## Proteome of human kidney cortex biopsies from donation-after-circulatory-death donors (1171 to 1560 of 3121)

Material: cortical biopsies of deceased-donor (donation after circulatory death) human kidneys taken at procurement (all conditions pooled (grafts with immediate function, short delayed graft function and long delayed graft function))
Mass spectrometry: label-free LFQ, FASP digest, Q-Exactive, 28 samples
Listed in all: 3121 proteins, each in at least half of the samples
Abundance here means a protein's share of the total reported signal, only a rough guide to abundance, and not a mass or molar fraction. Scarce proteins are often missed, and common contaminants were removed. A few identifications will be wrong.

Protein FAM151A (FAM151A): 90 ppm; Membrane-associated progesterone receptor component 2 (PGRMC2): 90 ppm; Glucose-6-phosphate exchanger SLC37A4 (SLC37A4): 89 ppm; Serine-threonine kinase receptor-associated protein (STRAP): 89 ppm; Large ribosomal subunit protein eL32 (RPL32): 89 ppm; Sorting nexin-6 (SNX6): 89 ppm; Thioredoxin domain-containing protein 17 (TXNDC17): 89 ppm; Tubulin-specific chaperone A (TBCA): 89 ppm; Protein transport protein Sec24C (SEC24C): 89 ppm; Caveolin-1 (CAV1): 88 ppm; Small nuclear ribonucleoprotein Sm D2 (SNRPD2): 88 ppm; Coiled-coil-helix-coiled-coil-helix domain-containing protein 2 (CHCHD2/CHCHD2P9): 88 ppm; Glycine--tRNA ligase (GARS1): 88 ppm; Vigilin (HDLBP): 88 ppm; Heterochromatin protein 1-binding protein 3 (HP1BP3): 87 ppm; NADH-ubiquinone oxidoreductase chain 4 (MT-ND4): 87 ppm; Extracellular superoxide dismutase [Cu-Zn] (SOD3): 87 ppm; ELAV-like protein 1 (ELAVL1): 87 ppm; Cingulin-like protein 1 (CGNL1): 87 ppm; Vacuolar protein sorting-associated protein 29 (VPS29): 87 ppm; N-acetylgalactosamine kinase (GALK2): 87 ppm; PDZ and LIM domain protein 1 (PDLIM1): 86 ppm; Inositol monophosphatase 2 (IMPA2): 86 ppm; ATPase family AAA domain-containing protein 3A (ATAD3A/ATAD3B): 86 ppm; Lysosomal Pro-X carboxypeptidase (PRCP): 86 ppm; Elongation factor 1-delta (EEF1D): 86 ppm; RNA-binding protein 47 (RBM47): 86 ppm; cAMP-dependent protein kinase type I-alpha regulatory subunit (PRKAR1A): 85 ppm; ATP synthase F(0) complex subunit j, mitochondrial (ATP5MJ): 85 ppm; Prolyl endopeptidase (PREP): 85 ppm.
Nck-associated protein 1 (NCKAP1): 85 ppm; ADP-sugar pyrophosphatase (NUDT5): 85 ppm; Ribonuclease T2 (RNASET2): 85 ppm; Proteasome subunit alpha type-2 (PSMA2): 84 ppm; Proline dehydrogenase 1, mitochondrial (PRODH): 84 ppm; RuvB-like 2 (RUVBL2): 84 ppm; ADP-ribosylation factor-like protein 3 (ARL3): 84 ppm; PDZ and LIM domain protein 7 (PDLIM7): 84 ppm; PDZ domain-containing protein GIPC2 (GIPC2): 84 ppm; Peroxisomal trans-2-enoyl-CoA reductase (PECR): 84 ppm; Large ribosomal subunit protein eL31 (RPL31): 83 ppm; Cytochrome c oxidase assembly factor 6 homolog (COA6): 83 ppm; Core histone macro-H2A.2 (MACROH2A2): 83 ppm; 1-acyl-sn-glycerol-3-phosphate acyltransferase gamma (AGPAT3): 83 ppm; Peroxiredoxin-like 2A (PRXL2A): 83 ppm; Mitochondrial-processing peptidase subunit alpha (PMPCA): 83 ppm; Large ribosomal subunit protein eL33 (RPL35A): 83 ppm; TAR DNA-binding protein 43 (TARDBP): 83 ppm; Thioredoxin reductase 2, mitochondrial (TXNRD2): 82 ppm; Barrier-to-autointegration factor (BANF1): 82 ppm; Cytochrome b (MT-CYB): 82 ppm; Solute carrier family 22 member 12 (SLC22A12): 82 ppm; Threonine--tRNA ligase 1, cytoplasmic (TARS1): 82 ppm; Beta-2-microglobulin (B2M): 82 ppm; 26S proteasome non-ATPase regulatory subunit 12 (PSMD12): 81 ppm; Katanin p60 ATPase-containing subunit A-like 2 (KATNAL2): 81 ppm; Myristoylated alanine-rich C-kinase substrate (MARCKS): 81 ppm; Acyl carrier protein, mitochondrial (NDUFAB1): 81 ppm; BTB/POZ domain-containing protein KCTD12 (KCTD12): 81 ppm; Very-long-chain (3R)-3-hydroxyacyl-CoA dehydratase 3 (HACD3): 80 ppm.
Atlastin-3 (ATL3): 80 ppm; Mitochondrial-processing peptidase subunit beta (PMPCB): 80 ppm; Ras-related protein Rab-21 (RAB21): 80 ppm; Protein S100-A8 (S100A8): 80 ppm; Dihydropyrimidinase-related protein 3 (DPYSL3): 80 ppm; Pre-mRNA-processing factor 19 (PRPF19): 80 ppm; Septin-11 (SEPTIN11): 80 ppm; Transmembrane protein 205 (TMEM205): 79 ppm; Proteasome subunit beta type-7 (PSMB7): 79 ppm; Eukaryotic translation initiation factor 2 subunit 1 (EIF2S1): 79 ppm; Transmembrane emp24 domain-containing protein 10 (TMED10): 79 ppm; E3 UFM1-protein ligase 1 (UFL1): 79 ppm; Organic anion transporter 3 (SLC22A8): 79 ppm; Poly [ADP-ribose] polymerase 1 (PARP1): 79 ppm; Ubiquitin-conjugating enzyme E2 D3 (UBE2D3/UBE2D2): 78 ppm; Protein transport protein Sec61 subunit beta (SEC61B): 78 ppm; Nucleoside diphosphate kinase 3 (NME3): 78 ppm; Lysine--tRNA ligase (KARS1): 78 ppm; Guanine nucleotide-binding protein G(i) subunit alpha-3 (GNAI3): 78 ppm; Cystathionine gamma-lyase (CTH): 78 ppm; Caveolae-associated protein 2 (CAVIN2): 77 ppm; Splicing factor 3B subunit 1 (SF3B1): 77 ppm; Small ribosomal subunit protein uS12 (RPS23): 77 ppm; Rho-related GTP-binding protein RhoC (RHOC): 77 ppm; High mobility group protein B2 (HMGB2): 77 ppm; NADH dehydrogenase [ubiquinone] 1 beta subcomplex subunit 1 (NDUFB1): 77 ppm; Exportin-1 (XPO1): 77 ppm; Eukaryotic translation initiation factor 3 subunit L (EIF3L): 76 ppm; Constitutive coactivator of PPAR-gamma-like protein 1 (FAM120A): 76 ppm; Cytochrome P450 4A11 (CYP4A11): 76 ppm.
[Pyruvate dehydrogenase (acetyl-transferring)] kinase isozyme 2, mitochondrial (PDK2): 76 ppm; Mitochondrial import inner membrane translocase subunit TIM44 (TIMM44): 76 ppm; S-methyl-5'-thioadenosine phosphorylase (MTAP): 76 ppm; Ganglioside GM2 activator (GM2A): 76 ppm; Plexin-B2 (PLXNB2): 75 ppm; Methionine adenosyltransferase 2 subunit beta (MAT2B): 75 ppm; Thialysine N-epsilon-acetyltransferase (SAT2): 75 ppm; Small ribosomal subunit protein eS24 (RPS24): 75 ppm; Fascin (FSCN1): 75 ppm; Large ribosomal subunit protein uL29 (RPL35): 75 ppm; Cytochrome b-c1 complex subunit 6, mitochondrial (UQCRH): 75 ppm; Angiotensinogen (AGT): 75 ppm; Importin-5 (IPO5): 74 ppm; AP-3 complex subunit beta-1 (AP3B1): 74 ppm; LIM domain and actin-binding protein 1 (LIMA1): 74 ppm; Small ribosomal subunit protein eS28 (RPS28): 74 ppm; Eukaryotic translation initiation factor 3 subunit B (EIF3B): 74 ppm; Enhancer of rudimentary homolog (ERH): 74 ppm; Mannose-6-phosphate isomerase (MPI): 74 ppm; Long-chain specific acyl-CoA dehydrogenase, mitochondrial (ACADL): 74 ppm; Large ribosomal subunit protein eL43 (RPL37A): 74 ppm; CD2-associated protein (CD2AP): 74 ppm; Growth hormone-inducible transmembrane protein (GHITM): 73 ppm; Ethanolamine-phosphate cytidylyltransferase (PCYT2): 73 ppm; 26S proteasome regulatory subunit 6B (PSMC4): 73 ppm; Aspartoacylase (ASPA): 73 ppm; Ragulator complex protein LAMTOR1 (LAMTOR1): 73 ppm; Palmitoyl-protein thioesterase 1 (PPT1): 73 ppm; Acyl-coenzyme A thioesterase 9, mitochondrial (ACOT9): 73 ppm; Transmembrane emp24 domain-containing protein 5 (TMED5): 73 ppm.
Intercellular adhesion molecule 1 (ICAM1): 73 ppm; Splicing factor 3B subunit 3 (SF3B3): 73 ppm; Plasminogen receptor (KT) (PLGRKT): 73 ppm; Parathymosin (PTMS): 73 ppm; Farnesyl pyrophosphate synthase (FDPS): 72 ppm; Probable ATP-dependent RNA helicase DDX5 (DDX5): 72 ppm; Peptidyl-prolyl cis-trans isomerase FKBP3 (FKBP3): 72 ppm; Large ribosomal subunit protein eL29 (RPL29): 72 ppm; Lysosome membrane protein 2 (SCARB2): 72 ppm; D-2-hydroxyglutarate dehydrogenase, mitochondrial (D2HGDH): 72 ppm; Four and a half LIM domains protein 2 (FHL2): 72 ppm; Eukaryotic translation initiation factor 3 subunit E (EIF3E): 72 ppm; Phenylalanine--tRNA ligase beta subunit (FARSB): 71 ppm; Transmembrane emp24 domain-containing protein 2 (TMED2): 71 ppm; Ribonuclease pancreatic (RNASE1): 71 ppm; Complement C5 (C5): 71 ppm; PRA1 family protein 3 (ARL6IP5): 71 ppm; NBAS subunit of NRZ tethering complex (NBAS): 71 ppm; Peripheral plasma membrane protein CASK (CASK): 71 ppm; Nuclear transport factor 2 (NUTF2): 71 ppm; Splicing factor 3A subunit 1 (SF3A1): 70 ppm; Cation-dependent mannose-6-phosphate receptor (M6PR): 70 ppm; Dual specificity protein phosphatase 3 (DUSP3): 70 ppm; Plasmalemma vesicle-associated protein (PLVAP): 70 ppm; NADPH:adrenodoxin oxidoreductase, mitochondrial (FDXR): 70 ppm; Elongin-B (ELOB): 69 ppm; Reticulon-4 (RTN4): 69 ppm; 26S proteasome non-ATPase regulatory subunit 14 (PSMD14): 69 ppm; Aminoacyl tRNA synthase complex-interacting multifunctional protein 2 (AIMP2): 69 ppm; Voltage-gated monoatomic cation channel TMEM109 (TMEM109): 69 ppm.
ATP-dependent RNA helicase DHX15 (DHX15): 69 ppm; Peptidyl-prolyl cis-trans isomerase FKBP1A (FKBP1A): 69 ppm; Transmembrane 9 superfamily member 2 (TM9SF2): 68 ppm; Cytochrome b5 type B (CYB5B): 68 ppm; 6-phosphofructo-2-kinase/fructose-2,6-bisphosphatase 2 (PFKFB2): 68 ppm; Sorbin and SH3 domain-containing protein 1 (SORBS1): 68 ppm; Nascent polypeptide-associated complex subunit alpha (NACA): 68 ppm; Glutathione S-transferase LANCL1 (LANCL1): 68 ppm; NSFL1 cofactor p47 (NSFL1C): 68 ppm; Large ribosomal subunit protein eL34 (RPL34): 67 ppm; Transportin-1 (TNPO1): 67 ppm; Retinoid-inducible serine carboxypeptidase (SCPEP1): 67 ppm; THO complex subunit 4 (ALYREF): 67 ppm; 26S proteasome non-ATPase regulatory subunit 6 (PSMD6): 67 ppm; Beta-centractin (ACTR1B): 67 ppm; Histone H1.10 (H1-10): 67 ppm; 5-formyltetrahydrofolate cyclo-ligase (MTHFS): 67 ppm; Mucin-1 (MUC1): 67 ppm; Serum amyloid P-component (APCS): 67 ppm; Mitogen-activated protein kinase 1 (MAPK1): 66 ppm; KH domain-containing, RNA-binding, signal transduction-associated protein 1 (KHDRBS1): 66 ppm; Formin-binding protein 1-like (FNBP1L): 66 ppm; Gamma-glutamylcyclotransferase (GGCT): 66 ppm; Heterogeneous nuclear ribonucleoprotein A0 (HNRNPA0): 66 ppm; Thiol S-methyltransferase TMT1B (TMT1B): 66 ppm; Galectin-3-binding protein (LGALS3BP): 65 ppm; Biliverdin reductase A (BLVRA): 65 ppm; Iron-sulfur cluster assembly factor IBA57, mitochondrial (IBA57): 65 ppm; Long-chain-fatty-acid--CoA ligase 1 (ACSL1): 65 ppm; Echinoderm microtubule-associated protein-like 2 (EML2): 65 ppm.
Sec1 family domain-containing protein 1 (SCFD1): 65 ppm; Malonate--CoA ligase ACSF3, mitochondrial (ACSF3): 65 ppm; Ras-related protein Rab-7L1 (RAB29): 65 ppm; Guanine nucleotide-binding protein subunit alpha-11 (GNA11): 65 ppm; DnaJ homolog subfamily A member 2 (DNAJA2): 65 ppm; Prothrombin (F2): 64 ppm; Heterogeneous nuclear ribonucleoprotein D0 (HNRNPD): 64 ppm; Band 4.1-like protein 3 (EPB41L3): 64 ppm; Immunoglobulin heavy constant gamma 3 (IGHG3): 64 ppm; Leucine-rich repeat flightless-interacting protein 1 (LRRFIP1): 64 ppm; NAD-dependent malic enzyme, mitochondrial (ME2): 64 ppm; Leucine-rich alpha-2-glycoprotein (LRG1): 64 ppm; Reticulocalbin-1 (RCN1): 64 ppm; Carbonic anhydrase 4 (CA4): 64 ppm; MICOS complex subunit MIC13 (MICOS13): 64 ppm; Heat shock 70 kDa protein 4L (HSPA4L): 64 ppm; Caprin-1 (CAPRIN1): 64 ppm; Sorbin and SH3 domain-containing protein 2 (SORBS2): 64 ppm; Secretory carrier-associated membrane protein 2 (SCAMP2): 64 ppm; Long-chain-fatty-acid--CoA ligase 4 (ACSL4): 64 ppm; Peroxisomal 2,4-dienoyl-CoA reductase [(3E)-enoyl-CoA-producing] (DECR2): 64 ppm; Mesencephalic astrocyte-derived neurotrophic factor (MANF): 63 ppm; Nesprin-2 (SYNE2): 63 ppm; Poly(U)-binding-splicing factor PUF60 (PUF60): 63 ppm; FERM, ARHGEF and pleckstrin domain-containing protein 1 (FARP1): 63 ppm; Apoptosis inhibitor 5 (API5): 63 ppm; Inter-alpha-trypsin inhibitor heavy chain H4 (ITIH4): 63 ppm; RNA-binding motif protein, X chromosome (RBMX): 63 ppm; Paralemmin-3 (PALM3): 63 ppm; Protein LYRIC (MTDH): 63 ppm.
Small nuclear ribonucleoprotein Sm D1 (SNRPD1): 62 ppm; Large ribosomal subunit protein eL36 (RPL36): 62 ppm; Small nuclear ribonucleoprotein-associated proteins B and B' (SNRPB/SNRPN): 62 ppm; Huntingtin-interacting protein 1-related protein (HIP1R): 62 ppm; Nucleosome assembly protein 1-like 1 (NAP1L1): 62 ppm; Prostaglandin reductase 2 (PTGR2): 62 ppm; Protein MIX23 (MIX23): 61 ppm; Serine/threonine-protein phosphatase PP1-beta catalytic subunit (PPP1CB): 61 ppm; Calcineurin B homologous protein 1 (CHP1): 61 ppm; HLA class II histocompatibility antigen, DR alpha chain (HLA-DRA): 61 ppm; Nucleobindin-1 (NUCB1): 61 ppm; LIM and senescent cell antigen-like-containing domain protein 1 (LIMS1): 61 ppm; Cofilin-2 (CFL2): 61 ppm; Complement factor I (CFI): 61 ppm; Retinal dehydrogenase 2 (ALDH1A2): 60 ppm; Ribosome-binding protein 1 (RRBP1): 60 ppm; Sterol 26-hydroxylase, mitochondrial (CYP27A1): 60 ppm; Transforming growth factor beta-1-induced transcript 1 protein (TGFB1I1): 60 ppm; Protein kinase C alpha type (PRKCA): 60 ppm; Charged multivesicular body protein 4b (CHMP4B): 60 ppm; Mannosyl-oligosaccharide glucosidase (MOGS): 60 ppm; Mitochondrial carrier homolog 1 (MTCH1): 60 ppm; MICOS complex subunit MIC10 (MICOS10): 60 ppm; EH domain-containing protein 3 (EHD3): 60 ppm; DnaJ homolog subfamily A member 3, mitochondrial (DNAJA3): 60 ppm; Syntaxin-12 (STX12): 60 ppm; BAR/IMD domain-containing adapter protein 2 (BAIAP2): 60 ppm; Twinfilin-1 (TWF1): 59 ppm; rRNA 2'-O-methyltransferase fibrillarin (FBL): 59 ppm; Proliferating cell nuclear antigen (PCNA): 59 ppm.
Glucose-6-phosphate 1-dehydrogenase (G6PD): 59 ppm; Proteasome subunit beta type-6 (PSMB6): 59 ppm; Pigment epithelium-derived factor (SERPINF1): 59 ppm; UPF0598 protein C8orf82 (C8orf82): 59 ppm; Surfeit locus protein 4 (SURF4): 59 ppm; Vacuolar protein sorting-associated protein 16 homolog (VPS16): 58 ppm; Oxysterol-binding protein 1 (OSBP): 58 ppm; ATP-dependent translocase ABCB1 (ABCB1): 58 ppm; Phytanoyl-CoA dioxygenase, peroxisomal (PHYH): 58 ppm; Cadherin-related family member 2 (CDHR2): 58 ppm; Band 3 anion transport protein (SLC4A1): 58 ppm; Cell cycle and apoptosis regulator protein 2 (CCAR2): 58 ppm; Aspartyl/asparaginyl beta-hydroxylase (ASPH): 57 ppm; Acidic leucine-rich nuclear phosphoprotein 32 family member B (ANP32B): 57 ppm; 116 kDa U5 small nuclear ribonucleoprotein component (EFTUD2): 57 ppm; Putative lipid scramblase CLPTM1 (CLPTM1): 57 ppm; Hepatocyte growth factor-regulated tyrosine kinase substrate (HGS): 57 ppm; Protein NDRG2 (NDRG2): 57 ppm; N-acetyl-D-glucosamine kinase (NAGK): 57 ppm; NADP-dependent malic enzyme (ME1): 57 ppm; Kelch repeat and BTB domain-containing protein 11 (KBTBD11): 57 ppm; CXXC motif containing zinc binding protein (CZIB): 57 ppm; Coiled-coil domain-containing protein 33 (CCDC33): 57 ppm; Ras-related protein Rab-8A (RAB8A): 57 ppm; Utrophin (UTRN): 57 ppm; Emerin (EMD): 57 ppm; RNA-binding protein Raly (RALY): 56 ppm; Cadherin-2 (CDH2): 56 ppm; 3-oxoacyl-[acyl-carrier-protein] synthase, mitochondrial (OXSM): 56 ppm; Leucine--tRNA ligase, mitochondrial (LARS2): 56 ppm.
RNA 3'-terminal phosphate cyclase (RTCA): 56 ppm; Translocator protein (TSPO): 56 ppm; Protein transport protein Sec61 subunit alpha isoform 1 (SEC61A1/SEC61A2): 56 ppm; Eukaryotic translation initiation factor 3 subunit D (EIF3D): 56 ppm; Thymidine phosphorylase (TYMP): 56 ppm; TRIO and F-actin binding protein (TRIOBP): 56 ppm; CDGSH iron-sulfur domain-containing protein 2 (CISD2): 55 ppm; DnaJ homolog subfamily B member 11 (DNAJB11): 55 ppm; ATPase inhibitor, mitochondrial (ATP5IF1): 55 ppm; Nuclear migration protein nudC (NUDC): 55 ppm; Myoferlin (MYOF): 55 ppm; Beta-ureidopropionase (UPB1): 55 ppm; Threonine synthase-like 1 (THNSL1): 55 ppm; Vesicle-associated membrane protein 8 (VAMP8): 55 ppm; Lysophospholipase-like protein 1 (LYPLAL1): 55 ppm; Junctional adhesion molecule A (F11R): 55 ppm; Cytoplasmic dynein 1 light intermediate chain 1 (DYNC1LI1): 55 ppm; 26S proteasome non-ATPase regulatory subunit 7 (PSMD7): 54 ppm; Heterogeneous nuclear ribonucleoprotein A/B (HNRNPAB): 54 ppm; Cadherin-1 (CDH1): 54 ppm; Allograft inflammatory factor 1-like (AIF1L): 54 ppm; Methylmalonic aciduria type A protein, mitochondrial (MMAA): 54 ppm; RNA-binding protein RO60 (RO60): 54 ppm; Platelet endothelial cell adhesion molecule (PECAM1): 54 ppm; Pre-mRNA-processing-splicing factor 8 (PRPF8): 54 ppm; Glutathione S-transferase Mu 2 (GSTM2): 54 ppm; Mitochondrial disaggregase (CLPB): 54 ppm; NAD(P)H dehydrogenase [quinone] 1 (NQO1): 54 ppm; Alpha-1-acid glycoprotein 2 (ORM2): 54 ppm; Oligoribonuclease, mitochondrial (REXO2): 54 ppm.
Small nuclear ribonucleoprotein Sm D3 (SNRPD3): 54 ppm; Serine/threonine-protein phosphatase 5 (PPP5C): 53 ppm; Ras-related protein R-Ras (RRAS): 53 ppm; Histidine-rich glycoprotein (HRG): 53 ppm; Stalled ribosome sensor GCN1 (GCN1): 53 ppm; Eukaryotic translation initiation factor 3 subunit I (EIF3I): 53 ppm; Insulin-like growth factor-binding protein 7 (IGFBP7): 53 ppm; Small ribosomal subunit protein uS8 (RPS15A): 53 ppm; SPRY domain-containing protein 4 (SPRYD4): 53 ppm; Eukaryotic translation initiation factor 5 (EIF5): 53 ppm; Serine beta-lactamase-like protein LACTB, mitochondrial (LACTB): 53 ppm; Calumenin (CALU): 53 ppm; Protein transport protein Sec23A (SEC23A): 53 ppm; PAT complex subunit CCDC47 (CCDC47): 53 ppm; Dolichyl-diphosphooligosaccharide--protein glycosyltransferase subunit DAD1 (DAD1): 53 ppm; Branched-chain alpha-ketoacid dehydrogenase kinase (BCKDK): 53 ppm; Signal recognition particle 9 kDa protein (SRP9): 52 ppm; Ribosome maturation protein SBDS (SBDS): 52 ppm; DnaJ homolog subfamily A member 1 (DNAJA1): 52 ppm; Transmembrane protein 33 (TMEM33): 52 ppm; Microsomal triglyceride transfer protein large subunit (MTTP): 52 ppm; Transmembrane protein 43 (TMEM43): 52 ppm; AP-3 complex subunit mu-1 (AP3M1): 52 ppm; G-protein coupled receptor family C group 5 member C (GPRC5C): 52 ppm; Ras-related protein Ral-A (RALA): 52 ppm; Rab11 family-interacting protein 5 (RAB11FIP5): 52 ppm; NHP2-like protein 1 (SNU13): 52 ppm; Chitinase domain-containing protein 1 (CHID1): 52 ppm; Tissue alpha-L-fucosidase (FUCA1): 52 ppm; Perilipin-3 (PLIN3): 52 ppm.
Iron-sulfur cluster transfer protein NUBPL (NUBPL): 52 ppm; Guanine nucleotide-binding protein G(i) subunit alpha-1 (GNAI1): 51 ppm; Lysosomal alpha-glucosidase (GAA): 51 ppm; Alpha-crystallin A chain (CRYAA): 51 ppm; Glycerol-3-phosphate dehydrogenase, mitochondrial (GPD2): 51 ppm; GDP-L-fucose synthase (GFUS): 51 ppm; Protein CDV3 homolog (CDV3): 51 ppm; Probable ATP-dependent RNA helicase DDX6 (DDX6): 51 ppm; Tyrosine-protein phosphatase non-receptor type 1 (PTPN1): 51 ppm; Mitochondrial import receptor subunit TOM40 homolog (TOMM40): 51 ppm; AP-3 complex subunit delta-1 (AP3D1): 51 ppm; Thioredoxin reductase 1, cytoplasmic (TXNRD1): 50 ppm; Sedoheptulokinase (SHPK): 50 ppm; Echinoderm microtubule-associated protein-like 4 (EML4): 50 ppm; CD63 antigen (CD63): 50 ppm; ATP-dependent (S)-NAD(P)H-hydrate dehydratase (NAXD): 50 ppm; Glycogen debranching enzyme (AGL): 50 ppm; Charged multivesicular body protein 5 (CHMP5): 50 ppm; COP9 signalosome complex subunit 3 (COPS3): 50 ppm; BOS complex subunit NOMO2 (NOMO2/NOMO1/NOMO3): 50 ppm; Inositol-3-phosphate synthase 1 (ISYNA1): 50 ppm; Eukaryotic translation initiation factor 4B (EIF4B): 50 ppm; Inactive C-alpha-formylglycine-generating enzyme 2 (SUMF2): 50 ppm; E3 SUMO-protein ligase RanBP2 (RANBP2): 50 ppm; Small ribosomal subunit protein uS19 (RPS15): 50 ppm; AP-1 complex subunit sigma-1A (AP1S1): 50 ppm; Complement component C8 alpha chain (C8A): 50 ppm; Signal peptidase complex subunit 2 (SPCS2): 50 ppm; Protein phosphatase 1A (PPM1A): 49 ppm; Ubiquitin carboxyl-terminal hydrolase isozyme L3 (UCHL3): 49 ppm.
Outer mitochondrial transmembrane helix translocase (ATAD1): 49 ppm; Actin-related protein 2/3 complex subunit 5-like protein (ARPC5L): 49 ppm; Acyl-CoA dehydrogenase family member 10 (ACAD10): 49 ppm; Large neutral amino acids transporter small subunit 4 (SLC43A2): 49 ppm; Early endosome antigen 1 (EEA1): 49 ppm; ADP-ribosylation factor 5 (ARF5): 49 ppm; Uncharacterized protein MISP3 (MISP3): 49 ppm; Very-long-chain enoyl-CoA reductase (TECR): 49 ppm; Ragulator complex protein LAMTOR2 (LAMTOR2): 49 ppm; Disintegrin and metalloproteinase domain-containing protein 10 (ADAM10): 49 ppm; Signal peptide peptidase (HM13): 49 ppm; DCC-interacting protein 13-alpha (APPL1): 49 ppm; 26S proteasome non-ATPase regulatory subunit 5 (PSMD5): 49 ppm; Corrinoid adenosyltransferase MMAB (MMAB): 49 ppm; Aspartyl aminopeptidase (DNPEP): 49 ppm; Cysteine desulfurase (NFS1): 49 ppm; Large ribosomal subunit protein mL37 (MRPL37): 48 ppm; Histone H2A type 2-B (H2AC21): 48 ppm; Heme oxygenase 2 (HMOX2): 48 ppm; Paralemmin-1 (PALM): 48 ppm; S-adenosylhomocysteine hydrolase-like protein 1 (AHCYL1): 48 ppm; Collagen alpha-1(XV) chain (COL15A1): 48 ppm; Ras GTPase-activating protein-binding protein 1 (G3BP1): 48 ppm; Protein flightless-1 homolog (FLII): 48 ppm; Unconventional myosin-Ib (MYO1B): 48 ppm; Serum amyloid A-1 protein (SAA1): 48 ppm; Aminomethyltransferase, mitochondrial (AMT): 48 ppm; LLGL scribble cell polarity complex component 2 (LLGL2): 48 ppm; Sodium-dependent phosphate transport protein 4 (SLC17A3): 48 ppm; Cold-inducible RNA-binding protein (CIRBP): 48 ppm.